## Cricetulus griseus I79_013175 Estradiol 17-beta-dehydrogenase 8

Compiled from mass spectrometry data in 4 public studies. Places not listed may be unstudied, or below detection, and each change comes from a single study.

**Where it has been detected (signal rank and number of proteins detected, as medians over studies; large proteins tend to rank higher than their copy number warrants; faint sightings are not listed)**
- CHO-K1 cells  no. 1800 of 4400 (3 studies, 1600 to 3100)
- CHO-K1GS cells  no. 2700 of 4700 (1 study)

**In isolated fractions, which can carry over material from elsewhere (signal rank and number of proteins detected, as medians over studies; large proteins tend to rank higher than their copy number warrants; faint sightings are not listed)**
- CHO cells, subcellular fractions pooled  no. 1400 of 4600 (1 study)

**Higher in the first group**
- stationary phase (168 h) vs exponential growth phase (96 h), in non-antibody-producing CHO-K1GS cells grown in shake-flask culture: 1.7× (n=4)